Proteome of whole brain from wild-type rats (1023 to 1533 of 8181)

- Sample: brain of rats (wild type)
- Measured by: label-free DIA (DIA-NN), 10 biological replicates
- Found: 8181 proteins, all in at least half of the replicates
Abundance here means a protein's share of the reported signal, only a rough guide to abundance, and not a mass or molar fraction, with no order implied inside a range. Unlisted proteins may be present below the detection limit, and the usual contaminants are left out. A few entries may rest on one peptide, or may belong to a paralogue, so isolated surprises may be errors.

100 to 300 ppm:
gene,protein_name
A0A0G2K2F6,
Abca8a,"ATP-binding cassette, subfamily A (ABC1), member 8a"
Ablim2,Actin-binding LIM protein 2
Acadl,"Long-chain specific acyl-CoA dehydrogenase, mitochondrial"
Acp6,"Acid phosphatase 6, lysophosphatidic"
Acsf2,"Medium-chain acyl-CoA ligase ACSF2, mitochondrial"
Actg2,"Actin, gamma-enteric smooth muscle"
Adam23,ADAM metallopeptidase domain 23
Adk,Adenosine kinase
Afg3l2,AFG3 like matrix AAA peptidase subunit 2
Akap12,A-kinase anchor protein 12
Akr1b10,aldose reductase
Akr1e2,"1,5-anhydro-D-fructose reductase"
Akr7a2,Aflatoxin B1 aldehyde reductase member 2
Alcam,CD166 antigen
Aldh1a2,Retinal dehydrogenase 2
Aldh3a2,Aldehyde dehydrogenase family 3 member A2
Aldh7a1,Alpha-aminoadipic semialdehyde dehydrogenase
Ank2,Ankyrin 2
Arl8a,ADP-ribosylation factor like GTPase 8A
Arl8b,ADP-ribosylation factor-like protein 8B
Arrb1,Beta-arrestin-1
Atcay,Caytaxin
Atp2b3,Plasma membrane calcium-transporting ATPase 3
Atp8a1,Phospholipid-transporting ATPase
Btf3l4,Transcription factor BTF3
Cacna2d1,Voltage-dependent calcium channel subunit alpha-2/delta-1
Calcoco1,Calcium-binding and coiled-coil domain-containing protein 1
Camk1,Calcium/calmodulin-dependent protein kinase type 1
Cask,Peripheral plasma membrane protein CASK
Cat,Catalase
Cbs,Cystathionine beta-synthase
Cbx3,Chromobox 3
Cck,Cholecystokinin
Cd59,CD59 glycoprotein
Cd99l2,CD99 antigen-like protein 2
Cdh2,Cadherin-2
Chchd3,Coiled-coil-helix-coiled-coil-helix domain containing 3
Clic1,Chloride intracellular channel protein 1
Clip2,CAP-GLY domain containing linker protein 2
Cops4,COP9 signalosome complex subunit 4
Coro1b,Coronin
Crat,Carnitine O-acetyltransferase
Crip2,Cysteine-rich protein 2
Crkl,Crk-like protein
Csnk2b,Casein kinase II subunit beta
Cspg5,Chondroitin sulfate proteoglycan 5
Cul4b,Cullin-4B
Cyb5a,Cytochrome b5
Dbndd2,
Dbnl,Drebrin-like protein
Ddx1,ATP-dependent RNA helicase DDX1
Decr1,"2,4-dienoyl-CoA reductase [(3E)-enoyl-CoA-producing], mitochondrial"
Dhx36,ATP-dependent DNA/RNA helicase DHX36
Dhx38,RNA helicase
Diras2,
Dmtn,Dematin actin binding protein
Dnajb11,DnaJ homolog subfamily B member 11
Dnmbp,Dynamin-binding protein
Dync1i1,Cytoplasmic dynein 1 intermediate chain 1
Dync1i2,Cytoplasmic dynein 1 intermediate chain 2
Eef1d,Elongation factor 1-delta
Eif3a,Eukaryotic translation initiation factor 3 subunit A
Epdr1,Mammalian ependymin-related protein 1
Ephx1,Epoxide hydrolase 1
Ezr,Ezrin
Fabp7,"Fatty acid-binding protein, brain"
Fahd1,"Oxaloacetate tautomerase FAHD1, mitochondrial"
Fermt2,FERM domain containing kindlin 2
Fgf12,Fibroblast growth factor 12
Fis1,Mitochondrial fission 1 protein
Fkbp2,peptidylprolyl isomerase
Fkbp4,Peptidyl-prolyl cis-trans isomerase FKBP4
Flot1,Flotillin-1
Flot2,Flotillin-2
Ftl1,Ferritin light chain 1
Fubp1,Far upstream element-binding protein 1
G2,RIKEN cDNA D430041D05 gene like
G3bp2,Ras GTPase-activating protein-binding protein 2
Gabarapl2,Gamma-aminobutyric acid receptor-associated protein-like 2
Galnt2,Polypeptide N-acetylgalactosaminyltransferase
Gjc3,Gap junction protein
Glod4,Glyoxalase domain-containing protein 4
Glrx3,Glutaredoxin-3
Gnb5,Guanine nucleotide-binding protein subunit beta-5
Gorasp2,Golgi reassembly stacking protein 2
Gpd2,"Glycerol-3-phosphate dehydrogenase, mitochondrial"
Gpr158,G protein-coupled receptor 158
Gsk3b,Glycogen synthase kinase-3 beta
Has1,Hyaluronan synthase 1
Hdhd2,Haloacid dehalogenase-like hydrolase domain-containing protein 2
Hint3,Adenosine 5'-monophosphoramidase HINT3
Hmox2,Heme oxygenase 2
Hnrnpab,Heterogeneous nuclear ribonucleoprotein A/B
Hnrnpc,Heterogeneous nuclear ribonucleoprotein C
Hnrnpdl,Heterogeneous nuclear ribonucleoprotein D-like
Hnrnpm,Heterogeneous nuclear ribonucleoprotein M
Hnrnpr,Heterogeneous nuclear ribonucleoprotein Q
Homer3,Homer protein homolog 3
Hyou1,Hypoxia up-regulated protein 1
Ilf3,Interleukin enhancer-binding factor 3
Ipcef1,Interactor protein for cytohesin exchange factors 1
Itpa,Inosine triphosphate pyrophosphatase
Itpka,Inositol-trisphosphate 3-kinase A
Ivd,"Isovaleryl-CoA dehydrogenase, mitochondrial"
Jam3,Junctional adhesion molecule C
Kif21a,Kinesin family member 21A
Kif2a,Kinesin-like protein KIF2A
Kpna3,Importin subunit alpha
Lman2,Lman2 protein
Lmnb1,Lamin-B1
Lonp1,"Lon protease homolog, mitochondrial"
Lrp1,Prolow-density lipoprotein receptor-related protein 1
Lta4h,Leukotriene A-4 hydrolase
Maoa,Amine oxidase
Mast1,Microtubule-associated serine/threonine-protein kinase 1
Metap1,Methionine aminopeptidase
Mgll,Monoglyceride lipase
Mink1,non-specific serine/threonine protein kinase
Mpst,3-mercaptopyruvate sulfurtransferase
Mrps31,Small ribosomal subunit protein mS31
Mt-co1,Cytochrome c oxidase subunit 1
Mt-cyb,Cytochrome b
Mt-nd5,NADH-ubiquinone oxidoreductase chain 5
Mtarc2,Mitochondrial amidoxime reducing component 2
Myef2,Myelin expression factor 2
Nadk2,"NAD kinase 2, mitochondrial"
Nans,N-acetylneuraminate-9-phosphate synthase
Nap1l1,
Nars1,"Asparagine--tRNA ligase, cytoplasmic"
Ndufa1,
Ndufa3,NADH dehydrogenase [ubiquinone] 1 alpha subcomplex subunit 3
Ndufb8,"NADH dehydrogenase [ubiquinone] 1 beta subcomplex subunit 8, mitochondrial"
Nit2,Omega-amidase NIT2
Nnt,"NAD(P) transhydrogenase, mitochondrial"
Nono,Non-POU domain-containing octamer-binding protein
Nrxn1,Neurexin-1
Pacs1,Phosphofurin acidic cluster sorting protein 1
Pcdh1,Protocadherin 1
Pclo,Protein piccolo
Pcp4l1,Pcp4l1 protein
Pgd,"6-phosphogluconate dehydrogenase, decarboxylating"
Phactr1,Phosphatase and actin regulator 1
Pikfyve,1-phosphatidylinositol 3-phosphate 5-kinase
Pkia,cAMP-dependent protein kinase inhibitor alpha
Pld3,5'-3' exonuclease PLD3
Ppib,Peptidyl-prolyl cis-trans isomerase B
Ppp2r2a,Serine/threonine-protein phosphatase 2A 55 kDa regulatory subunit B alpha isoform
Ppp2r5d,Serine/threonine-protein phosphatase 2A 56 kDa regulatory subunit
Prep,Prolyl endopeptidase
Prkcsh,Glucosidase 2 subunit beta
Prpf19,Pre-mRNA-processing factor 19
Prpf8,Pre-mRNA-processing-splicing factor 8
Prph,Peripherin
Psma2,Proteasome subunit alpha type-2
Psmb5,Proteasome subunit beta
Psmb6,Proteasome subunit beta type-6
Psmd2,26S proteasome non-ATPase regulatory subunit 2
Psmd8,26S proteasome non-ATPase regulatory subunit 8
Purb,
Pygl,"Glycogen phosphorylase, liver form"
Rab1b,Ras-related protein Rab-1B
Rangap1,RAN GTPase activating protein 1
Rap1gap,Rap1 GTPase-activating protein
Rap2a,
Rasa1,Ras GTPase-activating protein 1
Rbm25l1,
Rdx,Radixin
Rhog,Rho-related GTP-binding protein RhoG
Rnpep,Aminopeptidase B
Rpl11,Large ribosomal subunit protein uL5
Rpl15,Large ribosomal subunit protein eL15
Rpl21,Large ribosomal subunit protein eL21
Rpl31,Large ribosomal subunit protein eL31
Rpl5,Large ribosomal subunit protein uL18
Rpl9,Large ribosomal subunit protein uL6
Rplp1,Large ribosomal subunit protein P1
Rps10,Small ribosomal subunit protein eS10
Rps17,Small ribosomal subunit protein eS17
Rps7,Small ribosomal subunit protein eS7
Rps8,Small ribosomal subunit protein eS8
Sars1,"Serine--tRNA ligase, cytoplasmic"
Sfxn1,
Sgip1,SH3-containing GRB2-like protein 3-interacting protein 1
Sh3gl1,Endophilin-A2
Sh3glb2,Endophilin-B2
Sipa1l1,Signal-induced proliferation-associated 1-like protein 1
Slc12a2,Solute carrier family 12 member 2
Slc30a3,Probable proton-coupled zinc antiporter SLC30A3
Slc32a1,Vesicular inhibitory amino acid transporter
Slc38a3,Sodium-coupled neutral amino acid transporter 3
Slc6a17,Sodium-dependent neutral amino acid transporter SLC6A17
Slc6a9,Sodium- and chloride-dependent glycine transporter 1
Smchd1,Structural maintenance of chromosomes flexible hinge domain containing 1
Snrpg,Small nuclear ribonucleoprotein G
Src,Proto-oncogene tyrosine-protein kinase Src
Srsf3,Serine/arginine-rich splicing factor 3
Ssr1,Translocon-associated protein subunit alpha
Ssr4,Translocon-associated protein subunit delta
Strap,Serine-threonine kinase receptor-associated protein
Stx12,Syntaxin-12
Sugp2,SURP and G patch domain containing 2
Syncrip,Heterogeneous nuclear ribonucleoprotein Q
Tmem65,
Tmx4,Thioredoxin-related transmembrane protein 4
Tollip,Toll-interacting protein
Tpd52l2,Tumor protein D54
Tppp3,Tubulin polymerization-promoting protein family member 3
Tprg1l,Tumor protein p63-regulated gene 1-like protein
Tra2b,Transformer-2 protein homolog beta
Trappc2l,Trafficking protein particle complex subunit 2-like protein
Trappc3,Trafficking protein particle complex subunit 3
Txnl1,Thioredoxin-like protein 1
Uba5,Ubiquitin-like modifier-activating enzyme 5
Ubqln1,Ubiquilin 1
Ufm1,Ubiquitin-fold modifier 1
Uso1,General vesicular transport factor p115
Usp5,Ubiquitin carboxyl-terminal hydrolase
Vcl,Vinculin
Vps26b,VPS26 retromer complex component B
Vta1,Vesicle trafficking 1
Wasf1,Actin-binding protein WASF1
Wdr26,WD repeat-containing protein 26
Xpnpep1,X-prolyl aminopeptidase 1
Ykt6,Synaptobrevin homolog YKT6

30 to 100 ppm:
gene,description
6430548M08Rikl,RIKEN cDNA 6430548M08 gene like
Abhd16a,Phosphatidylserine lipase ABHD16A
Abi2,Abl-interactor 2
Acad9,"Complex I assembly factor ACAD9, mitochondrial"
Acan,Aggrecan core protein
Acot11,Acyl-coenzyme A thioesterase 11
Adap1,ArfGAP with dual PH domains 1
Add3,Gamma-adducin
Aga,N(4)-(Beta-N-acetylglucosaminyl)-L-asparaginase
Agap2,"Arf-GAP with GTPase, ANK repeat and PH domain-containing protein 2"
Agap3,"ArfGAP with GTPase domain, ankyrin repeat and PH domain 3"
Agrn,Agrin
Ahi1,Jouberin
Ahnak,AHNAK nucleoprotein
Aifm1,"Apoptosis-inducing factor 1, mitochondrial"
Ajm1,Apical junction component 1 homolog
Akap5,A-kinase anchoring protein 5
Aldh1b1,"Aldehyde dehydrogenase X, mitochondrial"
Aldh9a1,4-trimethylaminobutyraldehyde dehydrogenase
Alg2,"Alpha-1,3/1,6-mannosyltransferase ALG2"
Anpep,Aminopeptidase N
Anxa11,Annexin
Anxa2,Annexin A2
Anxa7,Annexin
Ap3s1,Adaptor related protein complex 3 subunit sigma 1
Apoo,MICOS complex subunit
Aprt,Adenine phosphoribosyltransferase
Arhgef33,Rho guanine nucleotide exchange factor 33
Arl6ip5,PRA1 family protein 3
Arpc5,Actin-related protein 2/3 complex subunit 5
Arsb,Arylsulfatase B
Aspa,Aspartoacylase
Ass1,Argininosuccinate synthase
Atg2b,Autophagy related 2B
Brox,BRO1 domain-containing protein BROX
Btbd17,BTB domain containing 17
C2cd2l,RCG58016
Cacybp,Calcyclin-binding protein
Calu,Calumenin
Cars1,"Cysteine--tRNA ligase, cytoplasmic"
Cavin1,Caveolae-associated protein 1
Cbln3,Cerebellin 3 precursor
Ccar2,Cell cycle and apoptosis regulator 2
Ccsap,
Cdc42,Cell division control protein 42 homolog
Cdk5,Cyclin-dependent kinase 5
Cep76,Centrosomal protein of 76 kDa
Chl1,Neural cell adhesion molecule L1-like protein
Chp1,Calcineurin B homologous protein 1
Clec2l,C-type lectin domain family 2 member L
Clic4,Chloride intracellular channel protein
Clu,Clusterin
Cnbp,CCHC-type zinc finger nucleic acid binding protein
Cntn2,Contactin-2
Cntnap1,Contactin-associated protein 1
Cops2,COP9 signalosome complex subunit 2
Coq9,"Ubiquinone biosynthesis protein COQ9, mitochondrial"
Cpe,Carboxypeptidase E
Cpeb3,Cytoplasmic polyadenylation element binding protein 3
Crip1,Cysteine-rich protein 1
Csde1,Cold shock domain-containing protein E1
Cse1l,Exportin-2
Csnk2a2,Casein kinase II subunit alpha
Cst3,Cystatin-C
Ctdsp1,protein-serine/threonine phosphatase
Cuta,Protein CutA
Cyfip1,Cytoplasmic FMR1-interacting protein
Czib,CXXC motif containing zinc binding protein
D3ZRA9,
Dag1,Dystroglycan 1
Dagla,Diacylglycerol lipase-alpha
Dars1,"Aspartate--tRNA ligase, cytoplasmic"
Ddx17,RNA helicase
Ddx3x,RNA helicase
Depdc5,"DEP domain containing 5, GATOR1 subcomplex subunit"
Des,Desmin
Dgkb,Diacylglycerol kinase
Dgkq,Diacylglycerol kinase theta
Dhx9,RNA helicase
Dlgap1,Disks large-associated protein 1
Dlgap2,Disks large-associated protein 2
Dnaja2,DnaJ homolog subfamily A member 2
Dnpep,Aspartyl aminopeptidase
Dpp3,Dipeptidyl peptidase 3
Dst,Dystonin
Dync1li2,Cytoplasmic dynein 1 light intermediate chain 2
Eci2,Enoyl-CoA delta isomerase 2
Eif3b,Eukaryotic translation initiation factor 3 subunit B
Eif3g,Eukaryotic translation initiation factor 3 subunit G
Eif4g3,"Eukaryotic translation initiation factor 4 gamma, 3"
Elavl1,ELAV-like protein 1
Elob,Elongin-B
Elp3,Elongator complex protein 3
Emb,Embigin
Eno3,Beta-enolase
Enoph1,Enolase-phosphatase E1
Epor,Erythropoietin receptor
Eprs1,Bifunctional glutamate/proline--tRNA ligase
Eps15l1,Epidermal growth factor receptor substrate 15-like 1
Erc2,ERC protein 2
Ethe1,
Fabp3,"Fatty acid-binding protein, heart"
Fah,Fumarylacetoacetase
Fam120a,Family with sequence similarity 120 member A
Fam210a,Protein FAM210A
Fam49a,
Fkbp3,peptidylprolyl isomerase
Flna,
Gabarapl1,Gamma-aminobutyric acid receptor-associated protein-like 1
Gabrg1,Gamma-aminobutyric acid receptor subunit gamma-1
Gad1,Glutamate decarboxylase 1
Gak,Cyclin-G-associated kinase
Gars1,Glycine--tRNA ligase
Gcsh,"Glycine cleavage system H protein, mitochondrial"
Gdpd1,Lysophospholipase D GDPD1
Git1,ARF GTPase-activating protein GIT1
Gmpr,GMP reductase
Gna11,Guanine nucleotide-binding protein subunit alpha-11
Gspt1,G1 to S phase transition 1
Gstz1,Maleylacetoacetate isomerase
Guk1,Guanylate kinase
Habp4,Intracellular hyaluronan-binding protein 4
Hapln2,Hyaluronan and proteoglycan link protein 2
Hapln4,Hyaluronan and proteoglycan link protein 4
Hdlbp,
Hgs,Hepatocyte growth factor-regulated tyrosine kinase substrate
Hmga1,High mobility group protein HMG-I/HMG-Y
Hnrnph3,Heterogeneous nuclear ribonucleoprotein H3
Hsbp1,Heat shock factor-binding protein 1
Hsd17b10,3-hydroxyacyl-CoA dehydrogenase type-2
Hsdl1,Inactive hydroxysteroid dehydrogenase-like protein 1
Huwe1,"HECT, UBA and WWE domain containing E3 ubiquitin protein ligase 1"
Iars2,"Isoleucine--tRNA ligase, mitochondrial"
Ik,Protein Red
Irgq,
Iscu,Iron-sulfur cluster assembly enzyme ISCU
Itgad,Integrin alpha-D
Kars1,Lysine--tRNA ligase
Kbtbd11,Kelch repeat and BTB domain containing 11
Kdelr1,ER lumen protein-retaining receptor 1
Kifbp,KIF-binding protein
Klc1,Kinesin light chain 1
Lamb2,Laminin subunit beta-2
Lgalsl,Galectin
Limch1,LIM and calponin homology domains 1
Lrrc47,Leucine rich repeat containing 47
Lrrc59,Leucine-rich repeat-containing protein 59
Lsm12,LSM12 homolog
Lxn,Latexin
Madd,MAP kinase-activating death domain protein
Map6d1,
Mat2a,S-adenosylmethionine synthase isoform type-2
Mcee,Methylmalonyl CoA epimerase
Mcu,Calcium uniporter protein
Mesd,LRP chaperone MESD
Metap2,Methionine aminopeptidase 2
Mpc1,Mitochondrial pyruvate carrier 1
Mthfd1l,"Monofunctional C1-tetrahydrofolate synthase, mitochondrial"
Myl9,Myosin regulatory light polypeptide 9
Naca,Naca protein
Ncam2,Neural cell adhesion molecule 2
Ndufa11,NADH dehydrogenase [ubiquinone] 1 alpha subcomplex subunit 11
Ndufb7,NADH dehydrogenase [ubiquinone] 1 beta subcomplex subunit 7
Nedd8,Ubiquitin-like protein NEDD8
Nfu1,"NFU1 iron-sulfur cluster scaffold homolog, mitochondrial"
Nit1,Deaminated glutathione amidase
Nln,"Neurolysin, mitochondrial"
Nptxr,Neuronal pentraxin receptor
Nrxn3,Neurexin-3
Nt5dc3,5'-nucleotidase domain containing 3
Nudc,Nuclear migration protein nudC
Oat,"Ornithine aminotransferase, mitochondrial"
Ociad1,OCIA domain-containing protein 1
Ogdhl,"2-oxoglutarate dehydrogenase-like, mitochondrial"
Olfm1,Noelin
Oplah,5-oxoprolinase
Pa2g4,Proliferation-associated protein 2G4
Paics,Bifunctional phosphoribosylaminoimidazole carboxylase/phosphoribosylaminoimidazole succinocarboxamide synthetase
Pak3,Serine/threonine-protein kinase PAK 3
Palm3,Paralemmin 3
Pals2,"Protein associated with LIN7 2, MAGUK p55 family member"
Pcca,"Propionyl-CoA carboxylase alpha chain, mitochondrial"
Pdcd5,Programmed cell death protein 5
Pdcd6ip,Programmed cell death 6-interacting protein
Pde10a,"cAMP and cAMP-inhibited cGMP 3',5'-cyclic phosphodiesterase 10A"
Pfas,
Pfdn6,Prefoldin subunit 6
Pgls,6-phosphogluconolactonase
Pigs,GPI-anchor transamidase component PIGS
Plgrkt,Plasminogen receptor (KT)
Plpbp,Pyridoxal phosphate homeostasis protein
Pls3,Plastin-3
Plxna4,Plexin-A4
Pnpo,Pyridoxine-5'-phosphate oxidase
Poglut1,Protein O-glucosyltransferase 1
Pon2,Serum paraoxonase/arylesterase 2
Por,NADPH--cytochrome P450 reductase
Ppfia3,Liprin-alpha-3
Ppm1a,Protein phosphatase 1A
Ppp1r9b,Neurabin-2
Ppp2r5e,Serine/threonine-protein phosphatase 2A 56 kDa regulatory subunit
Praf2,PRA1 family protein
Prepl,Prolyl endopeptidase-like
Prkcd,Protein kinase C delta type
Prnp,Major prion protein
Prodh,Proline dehydrogenase
Prrt3,Proline-rich transmembrane protein 3
Prxl2a,Peroxiredoxin-like 2A
Psmc6,26S proteasome regulatory subunit 10B
Psmd11,26S proteasome non-ATPase regulatory subunit 11
Psmd14,
Psmd6,26S proteasome non-ATPase regulatory subunit 6
Pspc1,Paraspeckle component 1
Ptk2b,Protein-tyrosine kinase 2-beta
Ptprs,Receptor-type tyrosine-protein phosphatase S
Rab18,Ras-related protein Rab-18
Rasgrf1,Ras-specific guanine nucleotide-releasing factor 1
Rbfox3,
Rbm39,RNA-binding protein 39
Rcn2,Reticulocalbin-2
Rogdi,Protein rogdi homolog
Rpl22,Large ribosomal subunit protein eL22
Rpl23,Large ribosomal subunit protein uL14
Rpl29,Large ribosomal subunit protein eL29
Rpl35a,Large ribosomal subunit protein eL33
Rpl36a,Large ribosomal subunit protein eL42
Rpn1,Dolichyl-diphosphooligosaccharide--protein glycosyltransferase subunit 1
Rps12,Small ribosomal subunit protein eS12
Rtcb,RNA-splicing ligase RtcB homolog
Ryr2,Ryanodine receptor 2
Sar1b,Small COPII coat GTPase SAR1B
Sbf1,SET binding factor 1
Scarb2,Lysosome membrane protein 2
Scn1b,Sodium channel regulatory subunit beta-1
Scn2b,Sodium channel regulatory subunit beta-2
Scp2,Sterol carrier protein 2
Sec14l2,SEC14-like 2 (S. cerevisiae)
Sec22b,Vesicle-trafficking protein SEC22b
Sec31a,Protein transport protein Sec31A
Selenbp1,Methanethiol oxidase
Serbp1,SERPINE1 mRNA-binding protein 1
Serpini1,Neuroserpin
Set,Protein SET
Sez6l2,Seizure 6-like protein 2
Sf3b2,"Splicing factor 3b, subunit 2"
Sgpl1,Sphingosine-1-phosphate lyase 1
Sgtb,Small glutamine-rich tetratricopeptide repeat-containing protein beta
Sh3bgrl,SH3 domain-binding glutamic acid-rich-like protein
Shank1,SH3 and multiple ankyrin repeat domains protein 1
Slc16a11,Monocarboxylate transporter 11
Slc17a6,Vesicular glutamate transporter 2
Slc1a4,
Slc24a2,Sodium/potassium/calcium exchanger 2
Slc8a1,Sodium/calcium exchanger 1
Slc9a6,Sodium/hydrogen exchanger 6
Smim20,Small integral membrane protein 20
Snd1,Staphylococcal nuclease domain-containing protein 1
Snw1,SNW domain-containing protein 1
Sorbs2,Sorbin and SH3 domain containing 2
Sparcl1,SPARC-like protein 1
Srsf10,Serine/arginine-rich splicing factor 10
Stk32c,Serine/threonine-protein kinase 32C
Sugt1,Protein SGT1 homolog
Sumo1,Small ubiquitin-related modifier 1
Sumo2,Small ubiquitin-related modifier 2
Sumo3,Small ubiquitin-related modifier 3
Svip,Small VCP/p97-interacting protein
Syap1,Synapse-associated protein 1
Tapt1,
Tars2,"Threonine--tRNA ligase, mitochondrial"
Tbl2,
Timm9,Mitochondrial import inner membrane translocase subunit Tim9
Tln2,Talin 2
Tmed10,Transmembrane emp24 domain-containing protein 10
Tmed4,Transmembrane p24 trafficking protein 4
Tomm22,Mitochondrial import receptor subunit TOM22 homolog
Trim2,Tripartite motif-containing protein 2
Trim28,Transcription intermediary factor 1-beta
Ttr,Transthyretin
Uchl3,Ubiquitin carboxyl-terminal hydrolase isozyme L3
Usp14,Ubiquitin carboxyl-terminal hydrolase
Uvrag,UV radiation resistance associated
Vps4b,vesicle-fusing ATPase
Wdfy3,WD repeat and FYVE domain-containing protein 3
Wdr13,WD repeat domain 13
Xpo1,Exportin-1